# Proximity partners of the F-box protein FBXO38 in human HEK293 T-REx cells (BioID)

FBXO38 is a little-characterized F-box protein; F-box proteins usually act as substrate adaptors of SKP1–cullin ubiquitin ligases, but this study found that FBXO38 stabilizes the cytokinesis kinesin KIF20B independently of an SCF complex. The deubiquitylase USP7 binds and stabilizes FBXO38. To map the proteins near FBXO38, it was fused to the promiscuous biotin ligase BirA* and expressed from a tetracycline-inducible site in HEK293 T-REx Flp-In cells with added biotin for 24 hours. Biotinylated proteins were captured on streptavidin and compared with cells expressing the BirA* tag alone.

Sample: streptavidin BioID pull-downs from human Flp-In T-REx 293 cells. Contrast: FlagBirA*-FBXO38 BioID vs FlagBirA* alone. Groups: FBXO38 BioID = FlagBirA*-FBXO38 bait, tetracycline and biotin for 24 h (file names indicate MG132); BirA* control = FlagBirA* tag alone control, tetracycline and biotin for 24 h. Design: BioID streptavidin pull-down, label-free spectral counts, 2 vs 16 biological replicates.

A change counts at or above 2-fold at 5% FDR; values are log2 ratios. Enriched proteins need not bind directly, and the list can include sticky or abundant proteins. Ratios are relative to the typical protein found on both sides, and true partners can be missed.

Of 6838 proteins tested, 10 were enriched.

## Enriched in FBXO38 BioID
gene_name	log2_fold_change	consistent_replicates
FBXO38	+10.5	2/2
ARB2A	+8.2	2/2
DEDD	+6.7	2/2
RPGRIP1L	+6.1	2/2
MYBL2	+6.1	2/2
CLSPN	+5.9	2/2
DEDD2	+5.8	2/2
SKP1	+4.4	2/2
JMJD1C	+3.3	2/2
USP7	+3.3	2/2

SKP1, the partner that F-box proteins use to join ligase complexes, is enriched, and so is USP7, which fits the reported USP7–FBXO38 interaction. Several other enriched proteins are nuclear, including DEDD, DEDD2, MYBL2, claspin and JMJD1C. The bait sample files are labelled with the proteasome inhibitor MG132, which the methods do not describe, so it is unclear whether bait and control cells were treated alike.